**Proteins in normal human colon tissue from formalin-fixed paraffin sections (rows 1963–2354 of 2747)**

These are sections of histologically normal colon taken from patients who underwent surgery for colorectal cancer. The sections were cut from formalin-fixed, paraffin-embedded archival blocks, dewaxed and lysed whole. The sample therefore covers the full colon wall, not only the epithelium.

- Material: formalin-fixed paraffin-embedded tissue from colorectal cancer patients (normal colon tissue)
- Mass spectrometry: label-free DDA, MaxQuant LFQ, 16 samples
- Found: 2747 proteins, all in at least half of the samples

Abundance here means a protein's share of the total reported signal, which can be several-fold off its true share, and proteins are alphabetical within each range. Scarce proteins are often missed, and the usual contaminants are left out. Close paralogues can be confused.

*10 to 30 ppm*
symbol	protein_name
ABI3BP	Target of Nesh-SH3
ABR	Active breakpoint cluster region-related protein
ABRACL	Costars family protein ABRACL
ACAD8	Isobutyryl-CoA dehydrogenase, mitochondrial
ACSL3	Fatty acid CoA ligase Acsl3
ACTR1B	Beta-centractin
ADIRF	Adipogenesis regulatory factor
ADPRS	ADP-ribosylhydrolase ARH3
ADSS2	Adenylosuccinate synthetase isozyme 2
AFDN	Afadin
AFM	Afamin
AGO2	Protein argonaute-2
AGO3	Protein argonaute-3
AIP	peptidylprolyl isomerase
AKT1	RAC-alpha serine/threonine-protein kinase
ALDH1L2	Mitochondrial 10-formyltetrahydrofolate dehydrogenase
ALG5	Dolichyl-phosphate beta-glucosyltransferase
ANK3	Ankyrin-3
ANP32E	Acidic leucine-rich nuclear phosphoprotein 32 family member E
AP3M1	AP-3 complex subunit mu-1
ARFGEF1	Brefeldin A-inhibited guanine nucleotide-exchange protein 1
ARSA	Arylsulfatase A
ATG3	Ubiquitin-like-conjugating enzyme ATG3
ATOX1	Copper transport protein ATOX1
ATP2B1	Plasma membrane calcium-transporting ATPase 1
ATP5MJ	ATP synthase F(0) complex subunit j, mitochondrial
ATP6V1C1	V-type proton ATPase subunit C 1
ATP6V1D	V-type proton ATPase subunit D
ATP6V1G1	V-type proton ATPase subunit G 1
ATP8B1	Phospholipid-transporting ATPase IC
AUH	Methylglutaconyl-CoA hydratase, mitochondrial
B2RCQ5	cDNA, FLJ96216, highly similar to Homo sapiens breast carcinoma amplified sequence 1 (BCAS1), mRNA
BAG3	BAG family molecular chaperone regulator 3
BAG6	Large proline-rich protein BAG6
BCAS2	Pre-mRNA-splicing factor SPF27
BCS1L	Mitochondrial chaperone BCS1
BRIX1	Ribosome biogenesis protein BRX1 homolog
BROX	BRO1 domain-containing protein BROX
BTF3L4	Transcription factor BTF3 homolog 4
C4B	Complement C4-B
C8B	Complement component C8 beta chain
C8orf82	UPF0598 protein C8orf82
CA4	Carbonic anhydrase 4
CACNA2D1	Voltage-dependent calcium channel subunit alpha-2/delta-1
CAMK2G	Calcium/calmodulin-dependent protein kinase type II subunit gamma
CARM1	Histone-arginine methyltransferase CARM1
CBR4	3-oxoacyl-[acyl-carrier-protein] reductase
CBX5	Chromobox protein homolog 5
CCAR1	Cell division cycle and apoptosis regulator protein 1
CCDC124	Coiled-coil domain-containing protein 124
CCS	Copper chaperone for superoxide dismutase
CD151	CD151 antigen
CDV3	Protein CDV3 homolog
CELF2	CUGBP Elav-like family member 2
CFD	Complement factor D
CFI	Complement factor I
CHERP	Calcium homeostasis endoplasmic reticulum protein
CHMP1A	Charged multivesicular body protein 1a
CHMP7	Charged multivesicular body protein 7
CHP1	Calcineurin B homologous protein 1
CLYBL	Citramalyl-CoA lyase, mitochondrial
COPG2	Coatomer subunit gamma-2
COPS3	COP9 signalosome complex subunit 3
COPZ1	Coatomer subunit zeta-1
COX7A2L	Cytochrome c oxidase subunit 7A2-like, mitochondrial
CPOX	Oxygen-dependent coproporphyrinogen-III oxidase, mitochondrial
CPSF7	Cleavage and polyadenylation specificity factor subunit 7
CRTAP	Cartilage-associated protein
CSRP2	Cysteine and glycine-rich protein 2
CTNNA2	Catenin alpha-2
CTPS2	CTP synthase 2
CUL5	Cullin-5
CYBB	NADPH oxidase 2
CYP2S1	Cytochrome P450 2S1
DAD1	Dolichyl-diphosphooligosaccharide--protein glycosyltransferase subunit DAD1
DBT	Lipoamide acyltransferase component of branched-chain alpha-keto acid dehydrogenase complex, mitochondrial
DCTN4	Dynactin subunit 4
DDX21	Nucleolar RNA helicase 2
DDX23	Probable ATP-dependent RNA helicase DDX23
DDX39A	ATP-dependent RNA helicase DDX39A
DFFA	DNA fragmentation factor subunit alpha
DHRS4	Dehydrogenase/reductase SDR family member 4
DIS3	Exosome complex exonuclease RRP44
DKFZp686H17246	Uncharacterized protein DKFZp686H17246
DMD	Dystrophin
DNAJA3	DnaJ homolog subfamily A member 3, mitochondrial
DNAJC13	DnaJ homolog subfamily C member 13
DRG1	Developmentally-regulated GTP-binding protein 1
DYNC1LI1	Cytoplasmic dynein 1 light intermediate chain 1
DYNLT1	Dynein light chain Tctex-type 1
DYSF	Dysferlin
EEFSEC	Selenocysteine-specific elongation factor
EFL1	Elongation factor-like GTPase 1
EIF1AX	Eukaryotic translation initiation factor 1A, X-chromosomal
EIF2A	Eukaryotic translation initiation factor 2A
EIF2AK2	Interferon-induced, double-stranded RNA-activated protein kinase
EIF2B1	Translation initiation factor eIF2B subunit alpha
EIF2B2	Translation initiation factor eIF2B subunit beta
ELOC	Elongin-C
ENDOD1	Endonuclease domain-containing 1 protein
EPB41L1	Band 4.1-like protein 1
EPS8L2	Epidermal growth factor receptor kinase substrate 8-like protein 2
ERAP2	Endoplasmic reticulum aminopeptidase 2
ERLIN1	Erlin-1
EXOC2	Exocyst complex component 2
EXOC3	Exocyst complex component 3
EXOC4	Exocyst complex component 4
F11R	Junctional adhesion molecule A
F12	Coagulation factor XII
FABP3	Fatty acid-binding protein, heart
FBLN2	Fibulin-2
FERMT1	Fermitin family homolog 1
FKBP5	Peptidyl-prolyl cis-trans isomerase FKBP5
FLAD1	FAD synthase
FMOD	Fibromodulin
FNTA	Protein farnesyltransferase/geranylgeranyltransferase type-1 subunit alpha
FUS	RNA-binding protein FUS
FUT3/FUT5	3-galactosyl-N-acetylglucosaminide 4-alpha-L-fucosyltransferase FUT3
FXR1	RNA-binding protein FXR1
G3BP2	Ras GTPase-activating protein-binding protein 2
GAK	Cyclin-G-associated kinase
GALNT3	Polypeptide N-acetylgalactosaminyltransferase 3
GALT	Galactose-1-phosphate uridylyltransferase
GAR1	H/ACA ribonucleoprotein complex subunit 1
GBA1	Lysosomal acid glucosylceramidase
GBF1	Golgi-specific brefeldin A-resistance guanine nucleotide exchange factor 1
GIMAP4	GTPase IMAP family member 4
GLYR1	Cytokine-like nuclear factor N-PAC
GNAQ	Guanine nucleotide-binding protein G(q) subunit alpha
GNE	Bifunctional UDP-N-acetylglucosamine 2-epimerase/N-acetylmannosamine kinase
GNPNAT1	Glucosamine 6-phosphate N-acetyltransferase
GOLPH3	Golgi phosphoprotein 3
GPC6	Glypican-6
GPT	Alanine aminotransferase 1
GRK2	Beta-adrenergic receptor kinase 1
GSTZ1	Maleylacetoacetate isomerase
GTPBP4	GTP-binding protein 4
GUK1	Guanylate kinase
GYS1	Glycogen [starch] synthase, muscle
HDGFL3	Hepatoma-derived growth factor-related protein 3
HDHD2	Haloacid dehalogenase-like hydrolase domain-containing protein 2
HECTD1	E3 ubiquitin-protein ligase HECTD1
HECTD3	E3 ubiquitin-protein ligase HECTD3
HINT2	Adenosine 5'-monophosphoramidase HINT2
HLA-DQB1	HLA class II histocompatibility antigen, DQ beta 1 chain
HM13	Signal peptide peptidase
HMBS	Porphobilinogen deaminase
HMOX1	Heme oxygenase 1
HNRNPH2	Heterogeneous nuclear ribonucleoprotein H2
HS1BP3	HCLS1-binding protein 3
HSD17B8	(3R)-3-hydroxyacyl-CoA dehydrogenase
IAH1	Isoamyl acetate-hydrolyzing esterase 1 homolog
IBA57	Iron-sulfur cluster assembly factor IBA57, mitochondrial
IFI35	Interferon-induced 35 kDa protein
IGF2R	Cation-independent mannose-6-phosphate receptor
IGHV3OR16-9	Immunoglobulin heavy variable 3/OR16-9 (non-functional)
IGKV2-24/IGKV2D-24	Immunoglobulin kappa variable 2-24
IL16	Pro-interleukin-16
IPO9	Importin-9
IRF2BP2	Interferon regulatory factor 2-binding protein 2
ISYNA1	Inositol-3-phosphate synthase 1
ITGB2	Integrin beta
ITPR3	Inositol 1,4,5-trisphosphate-gated calcium channel ITPR3
KBTBD11	Kelch repeat and BTB domain-containing protein 11
KGD4	Alpha-ketoglutarate dehydrogenase component 4
KNS2	Kinesin light chain 1
KPNA4	Importin subunit alpha-3
KPNA6/KPNA5	Importin subunit alpha-7
L2HGDH	L-2-hydroxyglutarate dehydrogenase, mitochondrial
LACTB	Serine beta-lactamase-like protein LACTB, mitochondrial
LACTB2	Endoribonuclease LACTB2
LAMTOR3	Ragulator complex protein LAMTOR3
LARP1	La-related protein 1
LARS2	Leucine--tRNA ligase, mitochondrial
LIPA	Lysosomal acid lipase/cholesteryl ester hydrolase
LNPEP	Leucyl-cystinyl aminopeptidase
LNPK	Endoplasmic reticulum junction formation protein lunapark
LPCAT2	Lysophosphatidylcholine acyltransferase 2
LPCAT3	Lysophospholipid acyltransferase 5
LSM2	U6 snRNA-associated Sm-like protein LSm2
LSP1	Lymphocyte-specific protein 1
LUC7L3	Luc7-like protein 3
LYN	Tyrosine-protein kinase Lyn
MAP7	Ensconsin
MAPK14	Mitogen-activated protein kinase 14
MCM2	DNA replication licensing factor MCM2
MCM3	DNA replication licensing factor MCM3
MCM6	DNA replication licensing factor MCM6
ME1	NADP-dependent malic enzyme
METAP2	Methionine aminopeptidase 2
MIX23	Protein MIX23
MRC1	Macrophage mannose receptor 1
MRPL11	Large ribosomal subunit protein uL11m
MRPL13	Large ribosomal subunit protein uL13m
MRPL14	Large ribosomal subunit protein uL14m
MRPL15	Large ribosomal subunit protein uL15m
MRPL17	Large ribosomal subunit protein bL17m
MRPL21	Large ribosomal subunit protein bL21m
MRPL23	Large ribosomal subunit protein uL23m
MRPL27	Large ribosomal subunit protein bL27m
MRPL28	Large ribosomal subunit protein bL28m
MRPL3	Large ribosomal subunit protein uL3m
MRPL39	Large ribosomal subunit protein mL39
MRPL41	Large ribosomal subunit protein mL41
MRPL46	Large ribosomal subunit protein mL46
MRPL47	Large ribosomal subunit protein uL29m
MRPS18A	Large ribosomal subunit protein mL66
MRPS2	Small ribosomal subunit protein uS2m
MRPS23	Small ribosomal subunit protein mS23
MRPS27	Small ribosomal subunit protein mS27
MRPS34	Small ribosomal subunit protein mS34
MRPS9	Small ribosomal subunit protein uS9m
MSRA	Mitochondrial peptide methionine sulfoxide reductase
MTCH1	Mitochondrial carrier homolog 1
MTX1	Metaxin-1
MTX2	Metaxin-2
MYG1	MYG1 exonuclease
MYO1E	Unconventional myosin-Ie
MYO1G	Unconventional myosin-Ig
MYO5B	Unconventional myosin-Vb
MYO7B	Unconventional myosin-VIIb
NADK2	NAD kinase 2, mitochondrial
NAGA	Alpha-N-acetylgalactosaminidase
NAPG	Gamma-soluble NSF attachment protein
NAT10	RNA cytidine acetyltransferase
NCSTN	Nicastrin
ND1	NADH-ubiquinone oxidoreductase chain 1
NDUFA11	NADH dehydrogenase [ubiquinone] 1 alpha subcomplex subunit 11
NDUFA7	NADH dehydrogenase [ubiquinone] 1 alpha subcomplex subunit 7
NDUFB3	NADH dehydrogenase [ubiquinone] 1 beta subcomplex subunit 3
NDUFV3	NADH dehydrogenase [ubiquinone] flavoprotein 3, mitochondrial
NEK7	Serine/threonine-protein kinase Nek7
NHLRC2	NHL repeat-containing protein 2
NIF3L1	NIF3-like protein 1
NPC2	NPC intracellular cholesterol transporter 2
NPLOC4	Nuclear protein localization protein 4 homolog
NTPCR	Cancer-related nucleoside-triphosphatase
NUCB2	Nucleobindin-2
NUDCD1	NudC domain-containing protein 1
NUDT19	Acyl-coenzyme A diphosphatase NUDT19
NUP133	Nuclear pore complex protein Nup133
NUP205	Nuclear pore complex protein Nup205
NUP210	Nuclear pore membrane glycoprotein 210
OLFML3	Olfactomedin-like protein 3
OPLAH	5-oxoprolinase
OTULINL	Inactive ubiquitin thioesterase OTULINL
PABPN1/BCL2L2	Polyadenylate-binding protein 2
PAIP1	Polyadenylate-binding protein-interacting protein 1
PAK1	Serine/threonine-protein kinase PAK 1
PAPSS1	Bifunctional 3'-phosphoadenosine 5'-phosphosulfate synthase 1
PBDC1	Protein PBDC1
PC	Pyruvate carboxylase, mitochondrial
PCK1	Phosphoenolpyruvate carboxykinase, cytosolic [GTP]
PDE12	2',5'-phosphodiesterase 12
PDP1	[Pyruvate dehydrogenase [acetyl-transferring]]-phosphatase 1, mitochondrial
PDS5A	Sister chromatid cohesion protein PDS5 homolog A
PDS5B	Sister chromatid cohesion protein PDS5 homolog B
PEF1	Peflin
PELP1	Proline-, glutamic acid- and leucine-rich protein 1
PFDN1	Prefoldin subunit 1
PFDN2	Prefoldin subunit 2
PFDN5	Prefoldin subunit 5
PFN2	Profilin-2
PGLYRP2	N-acetylmuramoyl-L-alanine amidase
PIGT	GPI-anchor transamidase component PIGT
PLAA	Phospholipase A-2-activating protein
PLBD1	Phospholipase B-like 1
PMVK	Phosphomevalonate kinase
PNN	Pinin
POFUT1	GDP-fucose protein O-fucosyltransferase 1
POGLUT3	Protein O-glucosyltransferase 3
POLDIP2	Polymerase delta-interacting protein 2
POLR2B	DNA-directed RNA polymerase II subunit RPB2
PPID	Peptidyl-prolyl cis-trans isomerase D
PPIH	Peptidyl-prolyl cis-trans isomerase H
PPM1F	Protein phosphatase 1F
PPME1	Protein phosphatase methylesterase 1
PPP1R12B	Protein phosphatase 1 regulatory subunit 12B
PPP2R5E	Serine/threonine-protein phosphatase 2A 56 kDa regulatory subunit epsilon isoform
PPP5C	Serine/threonine-protein phosphatase 5
PPP6C	Serine/threonine-protein phosphatase 6 catalytic subunit
PRCP	Lysosomal Pro-X carboxypeptidase
PRKAR2B	cAMP-dependent protein kinase type II-beta regulatory subunit
PRKCA	Protein kinase C alpha type
PROCR	Endothelial protein C receptor
PRPF31	U4/U6 small nuclear ribonucleoprotein Prp31
PRPF40A	Pre-mRNA-processing factor 40 homolog A
PRPF6	Pre-mRNA-processing factor 6
PRPSAP1	Phosphoribosyl pyrophosphate synthase-associated protein 1
PSIP1	PC4 and SFRS1-interacting protein
PTMA	Prothymosin alpha
PTP4A2	Protein tyrosine phosphatase type IVA 2
PTRHD1	Putative peptidyl-tRNA hydrolase PTRHD1
PUS1	Pseudouridylate synthase 1 homolog
PXN	Paxillin
PYGM	Glycogen phosphorylase, muscle form
Q0PNF2	Stabilin-1
QNG1	Queuosine 5'-phosphate N-glycosylase/hydrolase
RAB4A	Ras-related protein Rab-4A
RAD21	Double-strand-break repair protein rad21 homolog
RAD23A	UV excision repair protein RAD23 homolog A
RAD50	DNA repair protein RAD50
RAE1	mRNA export factor RAE1
RANBP3	Ran-binding protein 3
RAP1GDS1	Rap1 GTPase-GDP dissociation stimulator 1
RAP2B	Ras-related protein Rap-2b
RAVER1	Ribonucleoprotein PTB-binding 1
RBM12	RNA-binding protein 12
RBM25	RNA-binding protein 25
RBM8A	RNA-binding protein 8A
RBP1	Retinol-binding protein 1
RBP4	Retinol-binding protein 4
RDH13	Retinol dehydrogenase 13
RDH14	Retinol dehydrogenase 14
RELCH	RAB11-binding protein RELCH
RER1	Protein RER1
RHEB	GTP-binding protein Rheb
RNF213	E3 ubiquitin-protein ligase RNF213
RPA2	Replication protein A 32 kDa subunit
RPE/RPEL1	Ribulose-phosphate 3-epimerase
RPRD1B	Regulation of nuclear pre-mRNA domain-containing protein 1B
S100A14	Protein S100-A14
SAR1B	Small COPII coat GTPase SAR1B
SCIN	Scinderin
SCO1	Protein SCO1 homolog, mitochondrial
SDCBP	Syntenin-1
SDF4	45 kDa calcium-binding protein
SEC16A	Protein transport protein Sec16A
SEC24A	Protein transport protein Sec24A
SEPHS1	Selenide, water dikinase 1
SF3A2	Splicing factor 3A subunit 2
SGPL1	Sphingosine-1-phosphate lyase 1
SH3BP1	SH3 domain-binding protein 1
SH3GL1	Endophilin-A2
SHTN1	Shootin-1
SLC27A2	Long-chain fatty acid transport protein 2
SLC2A1	Solute carrier family 2, facilitated glucose transporter member 1
SLC44A1	Choline transporter-like protein 1
SMS	Spermine synthase
SNRPG/SNRPGP15	Small nuclear ribonucleoprotein G
SPCS3	Signal peptidase complex subunit 3
SPON1	Spondin-1
SPTA1	Spectrin alpha chain, erythrocytic 1
SRM	Spermidine synthase
SRP54	Signal recognition particle subunit SRP54
SRRM1	Serine/arginine repetitive matrix protein 1
SRSF11	Serine/arginine-rich splicing factor 11
STK24	Serine/threonine-protein kinase 24
STK39	STE20/SPS1-related proline-alanine-rich protein kinase
STXBP1	Syntaxin-binding protein 1
SYK	Tyrosine-protein kinase SYK
SYMPK	Symplekin
SYNJ2BP	Synaptojanin-2-binding protein
TAGLN3	Transgelin-3
TAP1	Antigen peptide transporter 1
TBXAS1	Thromboxane-A synthase
THEM6	Protein THEM6
THYN1	Thymocyte nuclear protein 1
TIMM13	Mitochondrial import inner membrane translocase subunit Tim13
TIMM50	Mitochondrial import inner membrane translocase subunit TIM50
TIPRL	TIP41-like protein
TMLHE	Trimethyllysine dioxygenase, mitochondrial
TMT1B	Thiol S-methyltransferase TMT1B
TMX4	Thioredoxin-related transmembrane protein 4
TNPO3	Transportin-3
TP53I3	Quinone oxidoreductase PIG3
TPR	Nucleoprotein TPR
TRAM1	Translocating chain-associated membrane protein 1
TRNT1	CCA tRNA nucleotidyltransferase 1, mitochondrial
TSFM	Elongation factor Ts, mitochondrial
TSTD1	Thiosulfate:glutathione sulfurtransferase
TUBB4A	Tubulin beta-4A chain
UAP1	UDP-N-acetylhexosamine pyrophosphorylase
UBA5	Ubiquitin-like modifier-activating enzyme 5
UBA7	Ubiquitin-like modifier-activating enzyme 7
UBE2D3/UBE2D2	Ubiquitin-conjugating enzyme E2 D3
UBE2Z	Ubiquitin-conjugating enzyme E2 Z
UBTF	Nucleolar transcription factor 1
UBXN1	UBX domain-containing protein 1
UFD1	Ubiquitin recognition factor in ER-associated degradation protein 1
UGT1A10	UDP-glucuronosyltransferase 1A10
URB1	Nucleolar pre-ribosomal-associated protein 1
UROD	Uroporphyrinogen decarboxylase
USP10	Ubiquitin carboxyl-terminal hydrolase 10
VPS25	Vacuolar protein-sorting-associated protein 25
VPS26B	Vacuolar protein sorting-associated protein 26B
VPS28	Vacuolar protein sorting-associated protein 28 homolog
VPS36	Vacuolar protein-sorting-associated protein 36
VWA8	von Willebrand factor A domain-containing protein 8
WDR5	WD repeat-containing protein 5
ZC3HAV1	Zinc finger CCCH-type antiviral protein 1
ZMPSTE24	CAAX prenyl protease 1 homolog